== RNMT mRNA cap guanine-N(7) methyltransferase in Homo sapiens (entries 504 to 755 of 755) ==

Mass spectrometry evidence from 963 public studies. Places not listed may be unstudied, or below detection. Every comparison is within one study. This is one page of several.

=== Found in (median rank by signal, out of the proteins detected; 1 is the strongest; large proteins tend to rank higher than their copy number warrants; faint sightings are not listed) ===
internal thoracic artery endothelial cells; no. 2100 of 3000 (1 study)
MOLT-16 cells; no. 2200 of 3400 (1 study)
ACHN cells; no. 2200 of 3400 (1 study)
BT40 cells; no. 2600 of 4600 (1 study)
dermal fibroblasts; no. 2900 of 5700 (8 studies, middle half 2200 to 3100)
patient-derived glioblastoma cells; no. 2400 of 4100 (1 study)
esophagus; no. 2900 of 5900 (2 studies, 2900 to 3000)
QBI-293 cells; no. 3200 of 7000 (1 study)
neuroepithelial stem cells; no. 2200 of 3200 (1 study)
HMEC-1 cells; no. 2200 of 3300 (1 study)
HGEK-16 gingival keratinocytes (Homo sapiens with Aggregatibacter actinomycetemcomitans); no. 2200 of 3300 (1 study)
D283 Med cells; no. 3800 of 9600 (1 study)
SK-OV-3 cells; no. 2600 of 4400 (4 studies, 1900 to 2900)
HPAF-II cells; no. 2700 of 4900 (1 study)
N/TERT keratinocytes; no. 2700 of 4700 (1 study)
stratum corneum; no. 2300 of 3500 (1 study)
CD34+ bone marrow cells; no. 2500 of 4100 (1 study)
placental villi (Homo sapiens with Zika virus); no. 2200 of 3200 (1 study)
coronary artery endothelial cells; no. 2700 of 4700 (3 studies, 1900 to 3000)
SD-1 cells; no. 3000 of 5700 (1 study)
cardiac microtissue; no. 2300 of 3300 (1 study)
induced regulatory T cells; no. 2300 of 3500 (1 study)
KG-1a cells; no. 3100 of 6000 (1 study)
HCT-15 cells; no. 3000 of 5900 (2 studies, 2200 to 3900)
liver spheroids; no. 3100 of 5900 (1 study)
urothelial tumoroids; no. 2500 of 3800 (1 study)
H4 neuroglioma cells; no. 2300 of 3500 (1 study)
hippocampal graft (Homo sapiens with Mus musculus); no. 3500 of 7600 (1 study)
exocrine pancreas parenchyma; no. 3100 of 5900 (1 study)
keratinocytes; no. 2600 of 4200 (3 studies, 2600 to 2900)
CD4+ CAR-T cells; no. 2900 of 5100 (1 study)
epidermis of skin equivalent; no. 2400 of 3700 (1 study)
HGEK-16 gingival keratinocytes (Homo sapiens with Aggregatibacter aphrophilus with Aggregatibacter actinomycetemcomitans); no. 2300 of 3300 (1 study)
liver; no. 3200 of 6100 (4 studies, 2600 to 3900)
soleus muscle; no. 2400 of 3600 (1 study)
transplanted colon organoids; no. 2800 of 4700 (1 study)
endothelial cells; no. 2700 of 4300 (1 study)
colon; no. 3100 of 5600 (2 studies, 2200 to 3900)
SNU-423 cells; no. 3300 of 6600 (1 study)
IGROV1 cells; no. 2900 of 5200 (1 study)
mesangial cells; no. 3400 of 6800 (1 study)
temporal cortex; no. 2900 of 4800 (2 studies, 2500 to 3200)
anterior lens capsule; no. 3100 of 5500 (1 study)
adrenal gland; no. 3300 of 6300 (1 study)
RCC4 cells; no. 3300 of 6300 (1 study)
nasal epithelium ALI culture; no. 2800 of 4300 (1 study)
cultured adipocytes; no. 3300 of 6000 (1 study)
acute myeloid leukemia cells; no. 2800 of 4300 (1 study)
aortic smooth muscle cells; no. 3100 of 5300 (1 study)
RPTEC/TERT1 cells; no. 2700 of 4000 (1 study)
head and neck squamous cell carcinoma tumor; no. 4200 of 9200 (1 study)
pelvis; no. 3200 of 5400 (1 study)
RH36 cells; no. 2800 of 4300 (1 study)
nasal epithelium ALI culture (Homo sapiens with Severe acute respiratory syndrome coronavirus 2); no. 2800 of 4300 (1 study)
cardiac fibroblasts; no. 2700 of 3900 (1 study)
A549-ACE2 cells; no. 3300 of 5700 (3 studies, 1300 to 3500)
vertebra; no. 3300 of 5700 (1 study)
ES-2 cells; no. 3000 of 4800 (1 study)
breast tumor; no. 3000 of 4600 (3 studies, 2700 to 3700)
pancreatic stroma; no. 3200 of 5300 (1 study)
bladder cancer cell lines; no. 3100 of 4900 (1 study)
intestinal epithelial cell monolayers; no. 3300 of 5500 (1 study)
A549-ACE2 cells (Homo sapiens with Severe acute respiratory syndrome coronavirus 2); no. 3400 of 5700 (3 studies, 1300 to 3600)
OVSAHO cells; no. 3200 of 5000 (1 study)
CaOV3 cells; no. 3200 of 5000 (1 study)
entorhinal cortex; no. 3100 of 4800 (1 study)
dermal lymphatic endothelial cells; no. 3100 of 4600 (1 study)
HEK293A cells; no. 3000 of 4400 (1 study)
OE33 cells; no. 3400 of 5500 (1 study)
hepatic stellate cells; no. 3700 of 6400 (1 study)
umbilical vein endothelial cells; no. 3500 of 5900 (3 studies, 3300 to 3600)
cholangiocytes; no. 4000 of 7500 (1 study)
A549 cells (Homo sapiens with Influenza B virus); no. 3400 of 5300 (1 study)
bone marrow mesenchymal stromal cells; no. 3200 of 4800 (2 studies, 2500 to 4000)
brain microvascular endothelial cells; no. 3400 of 5300 (3 studies, 2800 to 4300)
right atrium; no. 3400 of 5300 (1 study)
left ventricle; no. 3700 of 6100 (2 studies, 3500 to 3800)
Capan-2 cells; no. 3300 of 4900 (1 study)
blood neutrophils; no. 3300 of 5000 (1 study)
A549-ACE2 cells (Homo sapiens with Severe acute respiratory syndrome-related coronavirus); no. 3600 of 5700 (1 study)
induced hepatocytes; no. 3600 of 5900 (1 study)
pancreatic islets; no. 4000 of 6900 (1 study)
LGG275 astrocytoma cells; no. 3600 of 5300 (1 study)
synovial fibroblasts; no. 3800 of 6000 (1 study)
KURAMOCHI cells; no. 3500 of 5100 (1 study)
patient-derived tumoroids; no. 4000 of 6600 (1 study)
left atrium; no. 3600 of 5300 (1 study)
IMR-90 cells; no. 4300 of 7500 (1 study)
jejunal enteroids; no. 4100 of 6700 (1 study)
2-cell embryo; no. 3900 of 6100 (1 study)
heart left ventricle; no. 4100 of 6800 (2 studies, 3400 to 4800)
CA1 region of hippocampus; no. 3600 of 5300 (1 study)
skull; no. 3600 of 5100 (1 study)
myocardium; no. 3900 of 6000 (1 study)
kidney cortex; no. 4000 of 6200 (1 study)
germinal vesicle oocytes; no. 4100 of 6000 (1 study)
colon goblet cells; no. 4700 of 6800 (1 study)

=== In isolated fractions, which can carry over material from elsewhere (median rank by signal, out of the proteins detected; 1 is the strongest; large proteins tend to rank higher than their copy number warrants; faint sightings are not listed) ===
U2OS cells, nucleus; no. 420 of 3100 (1 study)
K562 cells, NP-40-soluble fraction; no. 670 of 5400 (1 study)
fibroblasts, nucleus; no. 740 of 6600 (1 study)
fibroblasts, nucleus (Homo sapiens with Murine respirovirus); no. 780 of 6600 (1 study)
RPE1 cells, DNA-protein cross-links; no. 510 of 2200 (1 study)
Huh7 cells, cytoplasm; no. 850 of 5700 (1 study)
SU-DHL-5 cells, chromatin; no. 680 of 3400 (1 study)
K562 cells, lysosomes; no. 720 of 3700 (1 study)
HBEC34-KT cells, culture medium; no. 890 of 5000 (1 study)
MDS-L cells, nucleus; no. 620 of 2400 (1 study)
HAP1 cells, nucleus; no. 590 of 2100 (1 study)
Huh7 cells, nucleus; no. 870 of 4200 (1 study)
MDA-MB-231 cells, nucleus; no. 960 of 4600 (1 study)
HEK293 cells, chromatin; no. 970 of 4500 (1 study)
Jurkat cells, extracellular vesicles; no. 960 of 4100 (2 studies, 870 to 1100)
RPE1 cells, chromatin; no. 1100 of 4600 (1 study)
HEK293F cells, nucleus; no. 1200 of 5100 (1 study)
naive pluripotent stem cells, chromatin; no. 1300 of 5600 (1 study)
lung cancer cell lines, culture medium; no. 1100 of 4100 (1 study)
SW480 cells, culture medium; no. 1300 of 5100 (1 study)
BLaER1 cells, chromatin; no. 1300 of 4800 (1 study)
LS1034 cells, culture medium; no. 1600 of 5700 (1 study)
engineered vascular tissue, ECM-enriched extract (guanidine); no. 2000 of 7800 (1 study)
engineered vascular tissue, soluble extract; no. 2200 of 8100 (1 study)

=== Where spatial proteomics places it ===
nucleus; NCI-H1568 cells, NCI-H1975 cells, NCI-H2009 cells, NCI-H727 cells, SGBS preadipocytes
cytosol (UniProt gives nucleus); HEK293 cells, SGBS adipocytes, iPSC-CMs, A549 cells
nucleosol; HCC827 cells, MCF7 cells, NCI-H322 cells

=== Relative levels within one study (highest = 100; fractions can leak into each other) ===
SUM149PT cells 100, HCC1143 cells 58, MDA-MB-157 cells 49, T47D cells 49, down to MCF7 cells 37
embryoid bodies 100, induced pluripotent stem cells 100, foreskin fibroblasts 56
embryoid bodies 100, embryonic stem cells 90, foreskin fibroblasts 48
embryoid bodies 100, embryonic stem cells 98, foreskin fibroblasts 53
Kasumi-1 cells 100, SET-2 cells 99, HL-60 cells 99, HEL92.1.7 cells 96, down to KG-1a cells 42
MHH-CALL-2 cells 100, HPB-ALL cells 78, P12-ICHIKAWA cells 75, COG-LL-402h cells 74, down to TANOUE cells 37
induced pluripotent stem cells 100, iPSC-derived endothelial cells 47, HUVEC 33
SK-N-AS cells 100, Jurkat cells 79, CAL-33 cells 47, HEK293T cells 35
U2OS cells 100, HCT116 cells 67, HEK293T cells 38, RPE1 cells 38
SNU-182 cells 100, HuH-1 cells 87, Huh7 cells 67, PH5CH hepatocytes 64, down to HuH-6 cells 39
SK-MEL-2 cells 100, BLM cells 65, SK-MEL-147 cells 59, K562 cells 53, down to MCF7 cells 31
Panc 10.05 cells 100, MIA PaCa-2 cells 38, AsPC-1 cells 30, PANC-1 cells 26, down to HPAC cells 22
PH5CM-LTb1 cells 100, SNU-182 cells 100, PH5CH-LTm cells 90, HuH-1 cells 87, down to Huh-6 cells 39
NCI-H23 cells culture medium 100, NCI-H1437 cells culture medium 31, NCI-H1975 cells culture medium 31
NIH:OVCAR-3 cells 100, SK-OV-3 cells 51, A2780 cells 50, IGROV1 cells 47, down to JHOC-5 cells 27
fractions of neural stem cells: nucleus 100, whole 54, cytosol 44
fractions of MDA-MB-231 cells: small extracellular vesicles 100, large extracellular vesicles 26, blebbisomes 19, motile vesicles 12

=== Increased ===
6 Gy irradiation (48 h) vs untreated, in PBRM1 knockout cells, in human 1BR3-hTERT immortalized fibroblasts: 1.4× (n=2)
PeS-9 (4 µM, 48 h) vs DMSO vehicle, in human 22Rv1 prostate cancer cells: quantified only in PeS-9 48 h (n=3)
adrenocortical tumour vs normal adrenal tissue, in adrenal gland tissue from children: 1.8× (n=32)
BT-549 triple-negative breast cancer cells vs non-tumorigenic MCF-10A cells, in human BT-549 breast cancer cells vs human MCF-10A breast epithelial cells: 1.6× (n=9)
day 43 vs day 0 of differentiation, in human cerebral organoids derived from stem cells: 1.4× (n=4)
14 days of differentiation (PBS) vs undifferentiated, in human neural stem cells differentiated in culture for 14 days vs human neural stem cells in culture: 1.8× (n=3)
invasive carcinoma vs FOXJ1-negative epithelium, in laser-microdissected epithelial cells from human fallopian tube lesions and high-grade serous carcinoma: 2.1× (n=6)
5 µM FRB44 vs untreated, in patient-derived GNS166 glioma stem cells cultured as adherent neural stem cell cultures: 1.6× (n=4)
BRG1 knockout after 8 months vs early time point, in human HCT116 colorectal cancer cells: 1.8× (n=2)
ATPAF1, ATPAF2 and FMC1 triple knockout vs wild type, in mitoplasts from human HEK293 cells: 1.7× (n=2)
LYN knockout vs wild type, in secreted proteins in serum-free conditioned medium of human HS-5 bone marrow stromal cells: quantified only in LYN KO (n=3)
25 µM mitragynine (24 h) vs DMSO vehicle, in human HT-29 colorectal adenocarcinoma cells: 2.8× (n=5)
50 µM mitragynine (24 h) vs DMSO vehicle, in human HT-29 colorectal adenocarcinoma cells: 2.1× (n=5)
iPSC 201B7 vs parental dermal fibroblasts, in human induced pluripotent stem cells 201B7 vs human dermal fibroblasts HDF1388 in culture: 2.6× (n=3)
apical-out suspension culture vs Matrigel culture, both in differentiation medium for 6 days, in human jejunal enteroids derived from adult stem cells: 1.6× (n=4)
hepatocellular carcinoma tumor vs adjacent non-tumor tissue, in liver tissue from patients with hepatocellular carcinoma: 3.2× (n=124)
hepatocellular carcinoma tumor vs matched adjacent non-tumor tissue, in liver tissue of hepatocellular carcinoma patients: 3.5× (n=8)
lymphocyte-rich hepatocellular carcinoma vs adjacent normal tissue, in formalin-fixed paraffin-embedded liver tissue from patients with hepatocellular carcinoma: 2.3× (n=13)
lung tumor vs normal tumor-adjacent tissue, in lung tissue of non-small cell lung cancer patients: 1.6× (n=25)
large cell neuroendocrine carcinoma vs adenocarcinoma, in early-stage non-small cell lung cancer tumours: 1.3× (n=10)
STARD7 shRNA knockdown vs control shRNA, in human MCF7 breast cancer cells: 1.5× (n=3)
MDA-MB-231 triple-negative breast cancer cells vs non-tumorigenic MCF-10A cells, in human MDA-MB-231 breast cancer cells vs human MCF-10A breast epithelial cells: 1.5× (n=9)
5 uM brequinar (7 days) vs DMSO, in human PaTu-8902 pancreatic cancer cells: 1.4× (n=3)
hypoxia vs normoxia, both at pH 6.4, in human SW1222 colorectal cancer cells: 1.6× (n=3)
Pladienolide B (1.5 nM, 48 h) vs untreated, in human SW620 colorectal adenocarcinoma cells: 1.4× (n=3)
H2O2 (60 min) vs untreated, in chromatin fraction of human U2OS cells: 1.6× (n=4)

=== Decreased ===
conversion into adipocyte-like cells vs non-converted fibroblasts, in normal human dermal fibroblasts cultured in vitro: 3× (n=6)
CSC-enriched spheroids in serum-free 3D culture vs adherent parental cells in serum-containing medium, in human HCT116 colorectal cancer cells: 1.7× (n=3)
chronic heat stress 39 °C for 4 days vs 37 °C, wild type, in human HEK293T cells: 2× (n=3)
chronic heat stress 39 °C for 4 days vs 37 °C, Hsp90α knockout, in human HEK293T cells: 1.5× (n=3)
day 12 of hepatogenic differentiation vs day 0 undifferentiated, in human induced pluripotent stem cells undergoing hepatogenic differentiation: 2.3× (n=4)
induced hepatocytes vs iPSCs, both control, in induced hepatocytes differentiated from human iPSCs in culture vs human induced pluripotent stem cells: 1.8× (n=5)
day 1 vs day 0 of neuronal differentiation, in H9 human embryonic stem cells differentiating into induced neurons by NGN2 induction: 1.3× (n=2)
day 2 vs day 0 of neuronal differentiation, in H9 human embryonic stem cells differentiating into induced neurons by NGN2 induction: 1.4× (n=2)
day 8 vs day 0 of neuronal differentiation, in H9 human embryonic stem cells differentiating into induced neurons by NGN2 induction: 1.3× (n=2)
day 60 vs day 5 of maturation, cTnC D65A mutant, in human iPSC-derived cardiomyocytes: 3.1× (n=3)
iPSC-derived endothelial cells (day 21) vs undifferentiated iPSCs, in human iPSC-derived endothelial cells vs human induced pluripotent stem cells: 1.9× (n=3)
day 11 of differentiation vs day 0 iPSCs, in human Ff-I01 iPSCs differentiated into hepatocyte-like cells in 2D culture: 1.4× (n=3)
day 13 of differentiation vs day 0 iPSCs, in human Ff-I01 iPSCs differentiated into hepatocyte-like cells in 2D culture: 1.8× (n=3)
day 17 of differentiation vs day 0 iPSCs, in human Ff-I01 iPSCs differentiated into hepatocyte-like cells in 2D culture: 1.9× (n=2)
day 21 of differentiation vs day 0 iPSCs, in human Ff-I01 iPSCs differentiated into hepatocyte-like cells in 2D culture: 2.2× (n=3)
chronic BRAF-inhibitor resistant vs parental, both DMSO-treated, in human K029A melanoma cells: 1.4× (n=3)
ATP6V1E1 knockdown vs non-targeting control, in lysosomes isolated by Lyso-IP from human K562 CRISPRi cells (total lysosomal extract): 2× (n=3)
actinomycin D (18 h) vs untreated, in human MDA-MB-231 breast cancer cells: 1.6× (n=5)
IGF1 supplementation vs none, day 5 of differentiation, in primary human myotubes differentiated in culture from skeletal muscle myoblasts in serum-free medium: 1.6× (n=4)
palbociclib alone (enlarged) vs palbociclib plus Torin1 for 6 days, in human RPE1 cells arrested in G1 with palbociclib: 1.5× (n=3)
enlarged cells vs contact-inhibited cells, both in palbociclib for 6 days, in human RPE1 cells arrested in G1 with palbociclib: 1.4× (n=3)
6 h recovery vs no recovery after 1.75 mM formaldehyde, wild type, in DNA-cross-linked proteins purified (PxP) from human RPE1 cells: 2× (n=3)
2 days after wounding vs 1 day after wounding, in full-thickness skin biopsies from leg wounds of healthy older adults: 1.5× (n=14)

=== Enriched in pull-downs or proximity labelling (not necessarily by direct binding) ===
PHB2-BirA*-Flag pull-down vs BirA*-Flag alone, in streptavidin pull-downs from human cultured cells expressing BirA*-Flag fusions: 3.7× (n=3)
LNA phosphorothioate SSO pull-down vs beads alone, in streptavidin bead pull-downs from lysates of differentiated human KM571 muscle cells: quantified only in LNA SSO (n=3)
2'MOE phosphorothioate SSO pull-down vs beads alone, in streptavidin bead pull-downs from lysates of differentiated human KM571 muscle cells: quantified only in 2'MOE SSO (n=3)
tcDNA phosphorothioate SSO pull-down vs beads alone, in streptavidin bead pull-downs from lysates of differentiated human KM571 muscle cells: quantified only in tcDNA SSO (n=3)
tcDNA TSB-C1 pull-down vs beads alone, in streptavidin bead pull-downs from lysates of differentiated human KM571 muscle cells: quantified only in tcDNA TSB-C1 (n=3)
tcDNA TSB-T3 pull-down vs beads alone, in streptavidin bead pull-downs from lysates of differentiated human KM571 muscle cells: quantified only in tcDNA TSB-T3 (n=3)
BirA-ADAR1 p110 vs BirA-GFP, both poly(I:C) treated, in BioID proximity-labeling pull-downs from human Flp-In T-REx 293 cells: quantified only in p110 poly(I:C) (n=3)
RNA1.2 sense probe vs antisense probe, in lncRNA RAP-MS pull-downs from human foreskin fibroblasts lytically infected with HCMV Toledo: quantified only in RNA1.2 sense (n=2)
RNA4.9 sense probe vs antisense probe, in lncRNA RAP-MS pull-downs from human foreskin fibroblasts lytically infected with HCMV Toledo: quantified only in RNA4.9 sense (n=2)
RBM42-APEX2 pull-down vs parental control without APEX2, untreated, in streptavidin pull-downs of biotinylated nuclear proteins from human HCT116 cells: quantified only in RBM42-APEX2 untreated (n=3)
RBM42-APEX2 pull-down vs parental control without APEX2, both etoposide-treated, in streptavidin pull-downs of biotinylated nuclear proteins from human HCT116 cells: quantified only in RBM42-APEX2 etoposide (n=3)
CSA-mClover pull-down vs untagged parental cell pull-down, in GFP-Trap pull-downs from chromatin-enriched extracts of human HCT116 cells: 2.3× (n=6)
organic solvent extraction of cross-linked nucleic acid-protein complexes vs total cell lysate, in human 293T cells: 5.5× (n=3)
FLAG-Nup50 (aa 1-120) pull-down vs empty vector, in anti-FLAG pull-downs from human HEK293T cells: quantified only in FLAG-Nup50 1-120 (n=3)
HA-NS1 (F103/M106, G184) pull-down vs untransfected control, in anti-HA pull-downs from human HEK293T cells: 5.5× (n=4)
Flag-YTHDC1 pull-down vs empty vector pull-down, in anti-FLAG pull-downs from human HEK293T cells: 3.7× (n=3)
single-stranded DNA oligomer 035 pull-down vs beads only, in lysates of interferon-treated, differentiated HBV-replicating HepG2H1.3 cells, pulled down with streptavidin beads: quantified only in ssDNA 035 (n=4)
HA-tagged IGF2BP2 pull-down vs empty-vector control pull-down, mock-infected, in anti-HA pull-downs from human Huh7.5 hepatoma cells: quantified only in IGF2BP2 mock (n=5)
ARNTL pull-down vs IgG, cells in FBS, in RIME pull-downs from human LNCaP prostate cancer cells: 2.1× (n=4)
IRF9-TurboID vs TurboID-GFP, both with IFN-α2 for 120 min, in streptavidin pull-downs of biotinylated proteins from human MRC-5/hTERT lung fibroblasts expressing TurboID fusions: 17× (n=3)
UV crosslinked vs non-crosslinked, in RNA-binding protein eRIC pull-downs from cultured human osteoblasts: 5.9× (n=2)
UV crosslinked vs non-crosslinked, in RNA-binding protein eRIC pull-downs from cultured patient-derived human osteosarcoma cells: 2.5× (n=8)
HA-Ub-PA probe pull-down vs no-probe control, in anti-HA pull-downs from human SH-SY5Y neuroblastoma cell lysates: 2.4× (n=2)
poly(I:C) vs poly(C), in nucleic acid affinity pull-downs from lysates of human THP-1 cells: 8.2× (n=4)
5' cap ssRNA vs 5' hydroxyl ssRNA, in nucleic acid affinity pull-downs from lysates of human THP-1 cells: quantified only in ssRNA-CAP (n=3)
5' cap1 ssRNA vs 5' hydroxyl ssRNA, in nucleic acid affinity pull-downs from lysates of human THP-1 cells: quantified only in ssRNA-CAP1 (n=3)
TurboID-PML wild type vs TurboID alone, in streptavidin pull-downs from human U2OS cell lines stably expressing TurboID constructs: 6.1× (n=3)
TurboID-PML 3MAS mutant vs TurboID alone, in streptavidin pull-downs from human U2OS cell lines stably expressing TurboID constructs: 4.5× (n=3)
TurboID-TAp53β pull-down vs TurboID alone, in streptavidin pull-downs from human U2OS Flp-In T-REx cells expressing TurboID fusions, induced with tetracycline for 24 h: 6.5× (n=3)
TurboID-TAp53γ pull-down vs TurboID alone, in streptavidin pull-downs from human U2OS Flp-In T-REx cells expressing TurboID fusions, induced with tetracycline for 24 h: 2.7× (n=3)
TurboID-Δ133p53α pull-down vs TurboID alone, in streptavidin pull-downs from human U2OS Flp-In T-REx cells expressing TurboID fusions, induced with tetracycline for 24 h: 4× (n=3)
TurboID-Δ133p53β pull-down vs TurboID alone, in streptavidin pull-downs from human U2OS Flp-In T-REx cells expressing TurboID fusions, induced with tetracycline for 24 h: 2.4× (n=3)
TurboID-Δ40p53α pull-down vs TurboID alone, in streptavidin pull-downs from human U2OS Flp-In T-REx cells expressing TurboID fusions, induced with tetracycline for 24 h: 7× (n=3)

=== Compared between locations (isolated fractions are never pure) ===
late vs early endosomes, infected without amphotericin B, in Homo sapiens A549 cells: 1.7× lower (n=3)
nucleus vs cytoplasm in mock-infected cells, in Homo sapiens cultured cells: 2.6× higher (n=4)
fibroblasts vs iPSCs, in Homo sapiens: 1.8× lower (n=3)
foreskin fibroblasts vs H9 embryonic stem cells, in Homo sapiens: 1.8× lower (n=3)
foreskin fibroblasts vs HS980 embryonic stem cells, in Homo sapiens: 1.9× lower (n=3)
nuclear fraction vs cytoplasmic fraction, in Homo sapiens HEK293F cells: 2.4× higher (n=4)
microsomes vs cell lysate, in human HEK293T cells expressing cleavable epitope-tagged SEC61b: 1.5× lower (n=3)
hepatic stellate cells vs hepatocytes, in Homo sapiens: quantified only in Stellate cells (n=3)
HUVECs vs iPSCs, in Homo sapiens: 3× lower (n=3)
neurites vs somata, wild-type ZNF804A, in Homo sapiens iPSC-derived cortical neurons: 2.2× lower (n=5)
KURAMOCHI vs NIHOVCAR3 cells, in Homo sapiens: 3.2× lower (n=6)
CD44-negative GLAST-negative oligodendrocyte-like cells vs CD44-positive GLAST-positive astrocyte-like cells, in sorted cells of the IDH1-mutant astrocytoma-derived line LGG275 after growth factor withdrawal: 1.9× higher (n=3)
MoVes vs small EVs, in extracellular vesicles from human MDA-MB-231 breast cancer cells: 7.9× lower (n=3)
nucleus vs whole cell input, in human neural stem cells: 1.9× higher (n=4)
nucleus vs cytosol, in human neural stem cells: 2.2× higher (n=4)
hSYN1::dTomato+ neurons vs SOX2::EGFP+ progenitors at day 40, in Homo sapiens: 1.5× higher (n=3)
hSYN1::dTomato+ neurons vs SOX2::EGFP+ progenitors at day 60, in Homo sapiens: 1.4× higher (n=3)
hSYN1::dTomato+ neurons vs SOX2::EGFP+ progenitors at day 90, in Homo sapiens: 1.4× higher (n=3)
hSYN1::dTomato+ neurons vs SOX2::EGFP+ progenitors at day 120, in Homo sapiens: 1.4× higher (n=3)
PC3 vs 22RV1 cells, both vehicle controls in full medium, in Homo sapiens: 2.4× higher (n=2)

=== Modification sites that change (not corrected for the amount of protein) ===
T77 phosphorylation (O43148): 30 min anti-IgM stimulation vs unstimulated, both with DMSO solvent, in human BL-2 Burkitt lymphoma cells: 2.6× lower (n=2)
T77 phosphorylation (O43148): MRTX1257 (24 h) vs DMSO, in human NCI-H358 lung cancer cells: 2.5× lower (n=4)
T77 phosphorylation (O43148): activation for 6 h vs unstimulated, in human Jurkat T cells: 2.1× lower (n=3)
T77 phosphorylation (O43148): MRTX1257 (24 h) vs DMSO, in human MIA PaCa-2 pancreatic cancer cells: 3.1× lower (n=4)
T77 phosphorylation (O43148): vvDD-IL2 vaccinia virus infection vs mock, in human PANC-1 pancreatic carcinoma cells: 2.6× lower (n=4)
T77 phosphorylation (O43148): 4 days vs 0 min of differentiation, in human pluripotent stem cells differentiating into cerebral organoids: 3.4× lower (n=4)
T77 phosphorylation (O43148): 8 days vs 0 min of differentiation, in human pluripotent stem cells differentiating into cerebral organoids: 3.1× lower (n=4)
T77 phosphorylation (O43148): MRTX1257 (24 h) vs DMSO, in human SW837 colorectal cancer cells: 1.3× lower (n=4)
T77 phosphorylation (O43148): ionizing irradiation vs untreated, RNA-Bee lysis, in human U2OS osteosarcoma cells: 1.9× lower (n=3)